Title: Arabidopsis thaliana ACLA-1 ATP-citrate synthase alpha chain protein 1

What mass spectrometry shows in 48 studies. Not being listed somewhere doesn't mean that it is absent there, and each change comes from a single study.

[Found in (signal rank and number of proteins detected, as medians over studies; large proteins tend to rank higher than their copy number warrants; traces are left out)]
  root | #910 of 5700 (6 studies, 370 to 1700)
  whole plant | #1100 of 4900 (3 studies, 810 to 3800)
  shoot | #1100 of 4100 (4 studies, 900 to 1300)
  mature pollen | #1000 of 3700 (1 study)
  seed | #1200 of 4600 (2 studies, 700 to 1700)
  rosette | #1000 of 3100 (4 studies, 500 to 1900)
  seedling | #1200 of 3800 (17 studies, middle half 820 to 1400)
  leaf epidermis | #1200 of 3700 (1 study)
  leaf | #1200 of 3000 (7 studies, 870 to 1600)
  cell suspension culture | #1600 of 4800 (1 study)
  seedling (Arabidopsis thaliana with Actinacidiphila bryophytorum) | #1200 of 2400 (1 study)
  embryo | #1100 of 1900 (1 study)
  leaf epidermis (Arabidopsis thaliana with Fusarium graminearum) | #1500 of 3600 (1 study)
  seedling (Arabidopsis thaliana with Actinacidiphila cocklensis) | #1300 of 2400 (1 study)

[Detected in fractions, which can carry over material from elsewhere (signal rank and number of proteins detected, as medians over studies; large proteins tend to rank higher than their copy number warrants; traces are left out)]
  cotyledon, soluble fraction | #210 of 1800 (1 study)
  hypocotyl, cytosol | #390 of 2900 (1 study)
  inflorescence, nuclei-enriched extract | #680 of 3200 (1 study)
  cell suspension culture, soluble fraction | #1000 of 6000 (1 study)
  seed, monosomes | #1400 of 6300 (1 study)
  seed, polysomes | #1400 of 6400 (1 study)

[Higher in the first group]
  Arabidopsis thaliana Col-0 plants | nitrogen starvation vs control with nitrogen | 1.8-fold (n=4)
  Arabidopsis thaliana plants | nitrogen starvation vs control with nitrogen, in atg5 knockout | 1.7-fold (n=4)
  Arabidopsis thaliana plants | nitrogen starvation vs control with nitrogen, in atg7 knockout | 1.8-fold (n=4)
  Arabidopsis thaliana plants | nitrogen starvation vs control with nitrogen, in atg8 nine-gene mutant | 1.8-fold (n=4)

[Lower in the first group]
  rosette leaves of hydroponically grown Arabidopsis thaliana Col-0 plants | iron deficiency vs control | 1.9-fold (n=4)
  seeds of Arabidopsis thaliana accession Cvi-0 | imbibed (48 h) vs after-ripened seeds, monosomal fraction | 2.6-fold (n=3)
  seeds of Arabidopsis thaliana accession Cvi-0 vs seeds of Arabidopsis thaliana accession Col-0 | Cvi-0 vs Col-0, imbibed seeds, monosomal fraction | 2.1-fold (n=3)
  whole Arabidopsis thaliana plants | var1-1 mutant vs wild type, under cold stress at 12 °C | 2.5-fold (n=3)

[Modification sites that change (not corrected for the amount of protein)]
  K256 ubiquitination (K-ε-GG) (Q9SGY2): 10-day-old Arabidopsis thaliana seedlings | dexamethasone (10 µM, 6 h, VND7 induction) vs mock, in VND7-VP16-GR line | 2.4-fold higher (n=4)
  K269 ubiquitination (K-ε-GG) (Q9SGY2): 10-day-old Arabidopsis thaliana seedlings | dexamethasone (10 µM, 6 h, VND7 induction) vs mock, in VND7-VP16-GR line | 8.3-fold higher (n=4)
  K331 ubiquitination (K-ε-GG) (Q9SGY2): 10-day-old Arabidopsis thaliana seedlings | dexamethasone (10 µM, 6 h, VND7 induction) vs mock, in VND7-VP16-GR line | 4.8-fold higher (n=4)
  K86 ubiquitination (K-ε-GG) (Q9SGY2): 10-day-old Arabidopsis thaliana seedlings | dexamethasone (10 µM, 6 h, VND7 induction) vs mock, in VND7-VP16-GR line | 1.6-fold higher (n=4)